== Large ribosomal subunit protein uL15m (Mrpl15) in Mus musculus ==

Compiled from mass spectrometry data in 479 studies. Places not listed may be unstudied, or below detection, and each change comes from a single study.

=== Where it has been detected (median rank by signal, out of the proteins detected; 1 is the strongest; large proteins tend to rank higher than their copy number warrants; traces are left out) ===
  intestinal crypts	#640 of 4100 (1 study)
  primary myoblasts	#780 of 5000 (2 studies, 560 to 990)
  primary neurons	#1200 of 9200 (1 study)
  colon epithelium (Mus musculus with Citrobacter rodentium)	#1100 of 6300 (1 study)
  J774A.1 cells	#1100 of 5900 (1 study)
  E0771 cells	#1100 of 6000 (1 study)
  cultured hippocampal neurons	#970 of 4400 (1 study)
  heart left ventricle	#1000 of 4600 (4 studies, 810 to 2000)
  C2C12 myotubes	#1100 of 5300 (2 studies, 1000 to 1200)
  Y1 cells	#900 of 3400 (1 study)
  intestinal organoids	#1300 of 5300 (2 studies, 1000 to 1600)
  cardiomyocytes	#750 of 1800 (3 studies, 620 to 820)
  LLC cells	#1300 of 5500 (1 study)
  right ventricle	#1200 of 4900 (3 studies, 1200 to 1300)
  small cell lung cancer cells	#1400 of 5700 (1 study)
  brown adipose tissue	#1200 of 4600 (9 studies, middle half 1100 to 1500)
  Neuro-2a cells	#1300 of 5200 (4 studies, 940 to 2300)
  left ventricle	#1300 of 4800 (5 studies, 980 to 1700)
  immortalized bone marrow-derived macrophages	#1300 of 4400 (5 studies, 960 to 2900)
  ML-1 cells	#1700 of 7000 (1 study)
  KP-1 cells	#1200 of 3600 (1 study)
  fetal liver HSPCs	#1300 of 3800 (1 study)
  intestinal epithelial cells	#1700 of 7300 (1 study)
  left atrium	#1500 of 5300 (2 studies, 1300 to 1700)
  large intestine	#1800 of 7300 (1 study)
  adipose tissue	#1700 of 6500 (1 study)
  muscle satellite cells	#1100 of 2700 (1 study)
  BMA3.1A7 cells	#1600 of 5500 (1 study)
  small intestine	#1700 of 6000 (2 studies, 1400 to 2100)
  LM3 cells	#1700 of 5800 (1 study)
  right atrium	#1700 of 5500 (2 studies, 1300 to 2100)
  hepatocytes	#1900 of 7100 (2 studies, 1900 to 2000)
  kidney tubules	#1800 of 6100 (2 studies)
  B16 cells	#1700 of 5600 (1 study)
  mIMCD-3 cells	#1600 of 5100 (2 studies, 1300 to 2000)
  heart	#1500 of 4200 (26 studies, middle half 1300 to 1700)
  soleus muscle	#1600 of 4800 (5 studies, 1500 to 2200)
  NSC-34 cells	#1900 of 6300 (1 study)
  lymph node T cells	#2000 of 7000 (1 study)
  CGR8 cells	#1900 of 6000 (1 study)
  cancer-associated fibroblasts	#1800 of 5500 (1 study)
  bone marrow inflammatory monocytes	#2000 of 6700 (1 study)
  anterior presomitic mesoderm	#2100 of 7500 (1 study)
  kidney medullary cells	#1600 of 4200 (1 study)
  pluripotent stem cells	#2100 of 7000 (1 study)
  gastruloids	#1800 of 5000 (1 study)
  IMG microglial cells	#2200 of 7700 (2 studies)
  B16-F10 cells	#2200 of 7400 (1 study)
  neural stem cells	#2100 of 6500 (2 studies, 1500 to 2600)
  neuroblastoma tumor	#2300 of 8200 (2 studies, 2200 to 2400)
  somites	#2200 of 7500 (1 study)
  RAW264.7 cells	#1900 of 5100 (4 studies, 1100 to 3000)
  proximal colon	#2000 of 5900 (1 study)
  posterior presomitic mesoderm	#2300 of 7400 (1 study)
  cortical cultures	#1700 of 4200 (1 study)
  fibroblasts	#2100 of 6400 (2 studies, 2000 to 2300)
  Purkinje cells	#1400 of 2600 (1 study)
  small intestine epithelium	#1900 of 4900 (1 study)
  N9 microglia	#2200 of 6300 (1 study)
  pancreatic cancer organoids	#1900 of 5100 (1 study)
  gastric epithelial cells	#1800 of 4400 (1 study)
  MIN6 cells	#2000 of 5600 (2 studies, 1900 to 2200)
  marginal zone B cells	#1900 of 4900 (1 study)
  splenic marginal zone B cells	#1900 of 4900 (1 study)
  blood progenitor cells	#2500 of 8300 (1 study)
  Th2 cells	#2300 of 7200 (2 studies, 1700 to 2900)
  distal colon	#2100 of 6000 (1 study)
  Pfa1 embryonic fibroblasts	#1400 of 2800 (1 study)
  colon	#2400 of 7500 (5 studies, 2100 to 3400)
  embryonic stem cells	#2000 of 5000 (25 studies, middle half 1700 to 2300)
  jejunum	#2400 of 7600 (2 studies, 1500 to 3400)
  osteoclasts	#1600 of 3400 (1 study)
  nucleus accumbens	#2100 of 5400 (1 study)
  CD8+ T cells	#2300 of 6700 (12 studies, middle half 1700 to 2700)
  activated B cells	#2500 of 7800 (2 studies)
  reprogrammed hepatocytes	#1700 of 3800 (1 study)
  ileum	#2200 of 6100 (1 study)
  gonadal adipose tissue	#2300 of 6400 (1 study)
  embryonic fibroblasts	#2300 of 6400 (18 studies, middle half 1900 to 2600)
  activated splenocytes	#2000 of 5000 (1 study)
  skeletal muscle fibers	#1200 of 1800 (1 study)
  Th17 cells	#1900 of 4600 (2 studies, 1800 to 2000)
  kidney	#2200 of 5700 (19 studies, middle half 1700 to 2600)
  cortical neurons (Mus musculus with West Nile virus)	#2000 of 4800 (1 study)
  spermatogonia	#2200 of 5900 (2 studies, 2100 to 2300)
  immortalized macrophages	#1700 of 3400 (2 studies, 1300 to 2100)
  T cells	#2300 of 6100 (3 studies, 2100 to 3200)
  bone marrow-derived dendritic cells	#1500 of 2600 (1 study)
  iKras PDAC cells	#2100 of 5100 (1 study)
  Pfa1 cells	#1900 of 4100 (1 study)
  colon epithelial cells	#2100 of 4700 (5 studies, 1200 to 3000)
  macrophages	#2200 of 5500 (2 studies, 1800 to 2700)
  primary hepatocytes	#2100 of 4900 (2 studies, 1900 to 2400)
  muscle stem cells	#2500 of 6900 (1 study)
  heart infarct border zone	#1600 of 2900 (1 study)
  liver-recruited macrophages	#2100 of 4600 (1 study)
  liver	#2200 of 5300 (63 studies, middle half 1800 to 2600)
  olfactory bulb	#2200 of 5200 (2 studies, 2000 to 2400)
  hypothalamus	#2600 of 7100 (3 studies, 1600 to 3800)
  embryo	#2300 of 5700 (1 study)
  C2C12 cells	#2400 of 6100 (2 studies, 2000 to 2700)
  cortical neurons	#2300 of 5800 (6 studies, 1200 to 4800)
  hippocampal neurons	#2600 of 7300 (2 studies, 1700 to 3600)
  spermatocytes	#2600 of 7000 (1 study)
  bone marrow-derived dendritic cells (Mus musculus with Murine coronavirus)	#1600 of 2600 (1 study)
  head	#2400 of 5800 (1 study)
  colon (Mus musculus with Citrobacter rodentium)	#2200 of 4700 (1 study)
  B cells	#2500 of 6000 (3 studies, 1200 to 3100)
  skeletal muscle	#2000 of 3800 (7 studies, 1000 to 3700)
  GT1-7 cells	#2000 of 3700 (1 study)
  naive CD8+ T cells	#2100 of 4300 (1 study)
  retinal progenitor cells	#2200 of 4700 (1 study)
  ovary	#2900 of 7900 (1 study)
  induced regulatory T cells	#2000 of 3800 (1 study)
  intestine	#2600 of 6200 (2 studies, 890 to 4300)
  quadriceps muscle	#2200 of 4700 (2 studies, 1900 to 2500)
  embryonic cerebral cortex	#2600 of 6200 (2 studies, 2400 to 2700)
  Hoxb8-derived macrophages	#2300 of 5100 (2 studies, 1800 to 2800)
  BV-2 cells	#2600 of 6200 (3 studies, 2000 to 3300)
  muscle-tendon junction	#2000 of 3400 (1 study)
  cerebellum	#2700 of 6300 (6 studies, 1500 to 4100)
  preCFU-E bone marrow progenitors	#2300 of 4400 (1 study)
  cerebral cortex	#2900 of 6900 (6 studies, 1400 to 3400)
  AML12 cells	#2200 of 4100 (3 studies, 1700 to 2300)
  rectus femoris muscle	#1800 of 2700 (1 study)
  natural killer cells	#2300 of 4600 (2 studies, 1500 to 3200)
  cardiac outflow tract	#2700 of 6200 (1 study)
  bone marrow	#3000 of 7600 (2 studies, 2200 to 3800)
  pancreatic islets	#2900 of 7200 (4 studies, 2600 to 3800)
  Hoxb8 progenitor cells	#2400 of 4800 (1 study)
  bEnd.3 cells	#2500 of 5300 (2 studies, 2500 to 2600)
  NIH-3T3 cells	#2500 of 5300 (6 studies, 1700 to 3000)
  cortical cultures (Mus musculus with Human alphaherpesvirus 1)	#2200 of 4100 (1 study)
  gastrocnemius muscle	#2300 of 4100 (3 studies, 2200 to 2300)
  Ba/F3 cells	#2600 of 5300 (2 studies, 2300 to 2900)
  hematopoietic progenitor cells	#2900 of 6600 (1 study)
  Hepa 1-6 cells	#2800 of 6100 (2 studies, 2600 to 2900)
  stomach	#3100 of 7700 (3 studies, 2300 to 4100)
  round spermatids	#3000 of 7000 (1 study)
  glomerulus	#2900 of 6300 (3 studies, 1500 to 4100)
  CD4+ T cells	#3000 of 7100 (7 studies, 2000 to 3700)
  diaphragm	#2800 of 6100 (1 study)
  tenocytes	#2900 of 6200 (1 study)
  MEF cells	#2600 of 5100 (1 study)
  MutuDC cells	#2900 of 6400 (1 study)
  cytotoxic T cells	#3000 of 6600 (5 studies, 2100 to 3200)
  subcutaneous adipose tissue	#3400 of 8700 (1 study)
  bone marrow pro/pre-B cells	#2400 of 4200 (1 study)
  neocortex	#2600 of 5100 (1 study)
  tibialis anterior muscle	#2000 of 3000 (1 study)
  KPK cells	#2200 of 3700 (1 study)
  blastocyst	#2500 of 4400 (3 studies, 2100 to 2600)
  pancreatic cancer cells	#3200 of 7100 (1 study)
  thymus	#3400 of 7800 (3 studies, 2400 to 3400)
  T-cell blasts	#2400 of 4100 (1 study)
  bone marrow-derived macrophages	#3100 of 6300 (5 studies, 1800 to 4200)
  cultured microglia	#3300 of 7000 (1 study)
  dentate gyrus	#2700 of 4700 (1 study)
  mixed forebrain culture	#2200 of 3300 (1 study)
  dorsal root ganglion	#3600 of 7900 (3 studies, 3200 to 3900)
  hippocampus	#3300 of 6500 (13 studies, middle half 2300 to 3500)
  cortical astrocytes	#3300 of 6500 (1 study)
  visceral adipose tissue	#3800 of 8700 (1 study)
  cecum	#2700 of 4200 (1 study)
  preosteoclasts	#3100 of 5600 (1 study)
  gonadal white adipocytes	#3700 of 7600 (1 study)
  lung tumor	#3000 of 5000 (2 studies, 2200 to 3800)
  submandibular gland	#2600 of 3900 (1 study)
  spinal cord stem cell cultures	#3000 of 4900 (1 study)
  brain	#3400 of 6600 (21 studies, middle half 2900 to 3900)
  spleen	#3800 of 8100 (7 studies, 2600 to 4900)
  activated CD4+ T cells	#2900 of 4400 (1 study)
  lung fibroblasts	#3600 of 7100 (1 study)
  thalamus	#4100 of 8800 (1 study)
  pancreatic epithelial cells	#3200 of 5400 (1 study)
  hepatoma cells	#4100 of 8600 (1 study)
  kidney glomerulus	#4100 of 8800 (1 study)
  pericytes	#3100 of 5000 (1 study)
  prefrontal cortex	#3300 of 5600 (4 studies, 3000 to 3500)
  CLU177 cells	#2800 of 4100 (1 study)
  Paneth cells (Mus musculus with Salmonella enterica)	#3000 of 4600 (1 study)
  preMegE bone marrow progenitors	#2900 of 4200 (1 study)
  mini-oocytes	#3500 of 6000 (1 study)
  testis	#4100 of 8400 (3 studies, 2900 to 6400)
  lung adenocarcinoma cells	#3400 of 5500 (1 study)
  peritoneal mast cells	#3100 of 4700 (1 study)
  brain endothelial cells	#3600 of 6400 (2 studies, 3500 to 3700)
  retina	#3500 of 5900 (2 studies, 2400 to 4500)
  Paneth cells	#3100 of 4600 (1 study)
  paw skin	#3800 of 6900 (2 studies, 3200 to 4400)
  striatum	#3700 of 6100 (6 studies, 2300 to 4700)
  subcutaneous white adipose tissue	#4000 of 7100 (2 studies, 2700 to 5200)
  forebrain	#4100 of 7600 (1 study)
  peritoneal macrophages	#3900 of 6800 (1 study)
  femur	#3800 of 6200 (1 study)
  AML cells	#3600 of 5600 (1 study)
  splenic red pulp macrophages	#3800 of 6400 (1 study)
  glomeruli	#4700 of 9700 (1 study)
  thoracic aorta	#4300 of 7900 (1 study)
  forearm bone	#4000 of 6400 (1 study)
  pelvis	#3900 of 6100 (1 study)
  γδT17 cells	#3900 of 6100 (1 study)
  embryo head	#4400 of 7400 (1 study)
  epididymal white adipose tissue	#3800 of 5500 (4 studies, 3100 to 4700)
  podocytes	#4600 of 7400 (1 study)
  pancreas	#4900 of 7400 (2 studies, 4800 to 4900)
  lung	#5300 of 7900 (5 studies, 3200 to 5800)

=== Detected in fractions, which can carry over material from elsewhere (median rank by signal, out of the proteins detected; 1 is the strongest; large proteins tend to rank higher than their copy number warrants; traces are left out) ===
  macrophages, ribosomes	#230 of 1400 (1 study)
  embryonic stem cells, ribosome-associated proteins	#170 of 730 (1 study)
  neocortex, 80S ribosomes	#320 of 2200 (1 study)
  brown adipose tissue, mitochondria	#450 of 4300 (1 study)
  embryonic stem cells, ribosome pellet	#210 of 730 (1 study)
  brown adipocytes, mitochondria	#490 of 3200 (1 study)
  heart, mitochondria	#310 of 1300 (3 studies, 270 to 610)
  heart, membranes	#820 of 4900 (1 study)
  embryonic stem cells, nucleus	#1600 of 6700 (1 study)
  mesothelial cells, membranes	#1500 of 6000 (1 study)
  small intestinal epithelial cells, membranes	#1600 of 6400 (1 study)
  bone marrow, membranes	#2300 of 8500 (1 study)
  cerebral cortex, synaptoneurosomes	#2400 of 8600 (1 study)

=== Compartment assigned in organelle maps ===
  mitochondrion	cortical neurons, liver, E14TG2a cells, RAW264.7 cells

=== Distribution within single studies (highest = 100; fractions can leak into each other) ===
  left ventricle 100, right ventricle 85, left atrium 45, right atrium 32
  kidney 100, lung 39, thymus 29, spleen 18
  blastocyst 100, morula 66, 8-cell embryo 53, 4-cell embryo 35, down to MII oocytes 31
  BV-2 cells 100, cultured microglia 37, microglia 8
  heart 100, liver 48, kidney 45, large intestine 40, down to lung 17
  paw skin 100, dorsal root ganglion 90, dorsal spinal cord 71, sciatic nerve 33
  fractions of 4T1 cells: motile vesicles 100, blebbisomes 70, 2800 g pellet 18, large extracellular vesicles 5, down to small extracellular vesicles 1

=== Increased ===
  B cells purified from lymph nodes of adult C57BL/6 mice | anti-CD40 + IL-4 (40 h) vs naive | 1.5× (n=3)
  B cells purified from lymph nodes of adult C57BL/6 mice | anti-IgM + anti-CD40 (40 h) vs naive | 1.8× (n=3)
  B cells purified from lymph nodes of adult C57BL/6 mice | anti-IgM + anti-CD40 + IL-4 (40 h) vs naive | 1.8× (n=3)
  B cells purified from lymph nodes of adult C57BL/6 mice | anti-IgM + IL-4 (40 h) vs naive | 1.8× (n=3)
  biceps femoris muscle of young mice | voluntary wheel running vs sedentary, male mice at ZT4 | 1.6× (n=3)
  blastocysts from C57BL/6J female x PWK/PhJ male mice, cultured in vitro from 8-cell embryos vs full-grown oocytes of C57BL/6J female mice | blastocyst vs full-grown oocyte | quantified only in Blastocyst (n=2)
  primary CD4+ T cells from mice transduced with an empty vector | CD3/CD28 activation for 48 h vs non-stimulated, empty vector | 1.8× (n=4)
  CD8+ T cells from wild-type mice | CD3/CD28 stimulation for 48 h vs not stimulated, Foxk1 knockout | 2.1× (n=4)
  decellularized extracellular matrix of colon from mice | DSS colitis day 80 vs healthy | 5× (n=5)
  mouse embryonic fibroblasts and early iPSC colonies during reprogramming with Yamanaka factors | CYLD-deficient vs wild-type, day 4 of reprogramming | 1.9× (n=3)
  immortalized mouse embryonic fibroblasts | Clpp knockout plus Lonp1 knockdown vs control | 1.8× (n=3)
  mouse embryonic fibroblasts | CLPP siRNA vs non-targeting control siRNA | 1.6× (n=4)
  ribosome-associated proteins enriched by RAPIDASH from mouse E14 embryonic stem cells vs ribosome-containing sucrose cushion pellet from mouse E14 embryonic stem cells | RAPIDASH eluate vs sucrose cushion pellet | 1.5× (n=3)
  gastrocnemius muscle of adult male mice | COX10 knockout vs wild type | 3.6× (n=3)
  heart of young mice | cardiac-specific Cox10 knockout vs wild type | 1.4× (n=5)
  Percoll-purified mitochondria from hearts of mice | Lrpprc knockout vs control | 2.1× (n=3)
  kidney of C57BL/6J mice | 4 weeks vs 1 week of age | 1.6× (n=10)
  liver of C57BL/6N-background mice | Apc/Smad4 intestinal cancer cachexia vs wild-type littermates, females | 1.3× (n=2)
  liver of C57BL/6N-background mice | Apc/Smad4 intestinal cancer cachexia vs wild-type littermates, males | 1.4× (n=2)
  liver of male C57BL/6 mice | NPLC0393 vs no NPLC0393, both with CCl4 | 1.7× (n=3)
  liver of mice | liver-specific Lonp1 knockout vs wild type | 3.8× (n=3)
  liver of mice | long-acting glucagon analogue vs vehicle, chow diet | 1.7× (n=4)
  oocyte-like cells (mini-oocytes) induced in culture from mouse embryonic stem cells vs fully grown oocytes collected from ovaries of mice | 4F mini-oocytes (day 21) vs in vivo fully grown oocytes | 1.6× (n=3)
  oocyte-like cells (mini-oocytes) induced in culture from mouse embryonic stem cells vs fully grown oocytes collected from ovaries of mice | 8F mini-oocytes (day 21) vs in vivo fully grown oocytes | 2.2× (n=3)
  naive CD4+ T cells purified from spleens of mice | 24 h activation with anti-CD3/CD28 vs resting, young mice | 3.1× (n=3)
  primary hepatocytes isolated from liver of adult male C57BL/6NTac mice and 2D-cultured vs liver of adult male C57BL/6NTac mice | 24 h 2D culture of primary hepatocytes vs whole liver | 2.1× (n=8)
  subcutaneous white adipose tissue of male C57BL/6J mice | cold (5 °C) vs thermoneutral (30 °C), 3 weeks | 3.6× (n=5)
  white adipose tissue of mice | 5% protein vs 20% protein diet, both high-carbohydrate, wild type | 2.3× (n=4)

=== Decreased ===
  3T3-L1 adipocytes differentiated in culture | Lactobacillus reuteri lysate vs untreated, day 8 of differentiation | 1.5× (n=4)
  primary B cells from mouse lymph nodes, activated in culture | rapamycin vs no rapamycin, both with anti-IgM + anti-CD40 + IL-4 | 1.5× (n=3)
  crude mitochondrial fraction from brown adipose tissue of adult mice | cold (6 °C) for 3 days vs thermoneutrality (30 °C) | 1.6× (n=3)
  brown adipose tissue of adult mice | germline Ucp1 knockout vs wild type | 1.3× (n=8)
  interscapular brown adipose tissue of mice | high-fat diet vs normal chow diet | 1.4× (n=4)
  C2C12 mouse myotubes | sorafenib vs DMSO | 2.2× (n=3)
  CD8 T cells from spleen of mice | Ant2 knockout vs wild type | quantified only in Wild type (n=5)
  in vitro activated cytotoxic T lymphocytes from mouse, maintained in IL-2 | Usp30 knockout vs wild type, IL-2 maintained | 6.1× (n=4)
  in vitro activated cytotoxic T lymphocytes from mouse, maintained in IL-2 | Usp30 knockout vs wild type, both restimulated with anti-CD3 for 4.5 h | 5.3× (n=4)
  in vitro activated cytotoxic T lymphocytes from mouse, maintained in IL-2 | Usp30 knockout vs wild type, both restimulated with anti-CD3 for 4.5 h plus cycloheximide | 11× (n=4)
  in vitro activated cytotoxic T lymphocytes from mouse, maintained in IL-2 | cycloheximide vs none, during 4.5 h anti-CD3 restimulation, Usp30 knockout | 2.2× (n=4)
  ultrapure mitochondria isolated from hearts of 17-week-old mice | Ssbp1 knockout vs control | 1.6× (n=5)
  Percoll-purified mitochondria from hearts of mice | Polrmt knockout vs control | 11× (n=9)
  NP-40 soluble fraction of left ventricles of 14-17 week old mice | Rbm20 P635L knock-in vs wild type | 1.4× (n=6)
  NP-40 soluble fraction of left ventricles of 14-17 week old mice | Rbm20 R636Q knock-in vs wild type | 1.5× (n=6)
  left ventricular heart tissue of mice with cardiomyocyte-selective Rhot1/2 deletion or controls | cardiomyocyte Rhot1/2 knockout vs control, at 4 weeks of age | 1.3× (n=6)
  neutrophils differentiated from mouse Hoxb8 cells for 4 days vs mouse Hoxb8 cell-derived progenitors, before differentiation | day 4 neutrophils vs day 0 progenitors, control cells | 2.1× (n=3)
  immortalized adult-derived mouse microglial (IMG) cells | LPS (24 h) vs untreated, in wild type cells | 1.6× (n=3)
  immortalized bone-marrow-derived macrophages from mice | Pam3CSK4 priming then transfected lipid IVa vs untreated | 2.2× (n=3)
  liver of male C57BL/6 mice | CCl4 vs olive oil control | 1.3× (n=3)
  liver tissue of adult male C57BL/6N mice on a chow diet | IMT vs vehicle, both on a chow diet | 3.6× (n=3)
  ultrapure mitochondria isolated from liver of adult male C57BL/6N mice on a chow diet | IMT vs vehicle, both on a chow diet | 7.2× (n=3)
  ultrapure mitochondria isolated from liver of adult male C57BL/6N mice on a high-fat diet | IMT vs vehicle, both on a high-fat diet | 6.1× (n=3)
  oocytes isolated from mouse ovaries | postnatal day 15 vs day 10 | 2.5× (n=6)
  skeletal muscle of C57BL/6N mice | CAG-TFAM overexpression vs control | 2.5× (n=4)

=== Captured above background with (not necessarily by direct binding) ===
  streptavidin pull-downs of biotinylated proteins from mouse cortical neurons | PSD95 turboID vs cytosolic turboID | 2× (n=2)
  anti-FLAG pull-downs from nuclear extracts of mouse E14 embryonic stem cells | Mta3-FLAG pull-down vs untagged control pull-down | 2.2× (n=3, technical repeats)
  EU-RNA click-chemistry pull-downs from mouse embryonic stem cells | EU-labelled vs no-EU control, 2 h of NANOG degradation | quantified only in EU 2 h (n=3)
  acyl-biotin exchange pull-downs from immortalized mouse bone marrow-derived macrophages | hydroxylamine-treated vs no-hydroxylamine control, LPS-stimulated cells | 5.5× (n=3)

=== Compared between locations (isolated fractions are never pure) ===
  extracellular vesicles from mouse 4T1 breast cancer cells | MoVes vs small EVs | 110× higher (n=3)
  extracellular vesicles from mouse 4T1 breast cancer cells | MoVes vs large EVs | 17× higher (n=3)
  Mus musculus synaptic membranes | cerebellum vs hippocampus, males | 1.8× higher (n=4)
  Mus musculus mitochondria | heart vs brown adipose tissue | 1.6× higher (n=5)
  Mus musculus | kidney vs brain | 1.6× higher (n=2)
  heart tissue of mice | left atrium vs left ventricle | 2.1× lower (n=3)
  Mus musculus | liver vs brain | 1.5× higher (n=2)
  Mus musculus | lung vs kidney | 2.9× lower (n=3)
  Mus musculus nuclear extract | lung vs liver, ZT7 | 2.4× lower (n=3)
  Mus musculus nuclear extract | lung vs liver, ZT10 | 4.3× lower (n=3)
  mouse neural stem cells | nucleus vs whole cell input | 1.5× lower (n=4)
  Mus musculus | preCFU-E vs preMegE, both wild type | 1.6× higher (n=3)
  heart tissue of mice | right atrium vs right ventricle | 2.7× lower (n=3)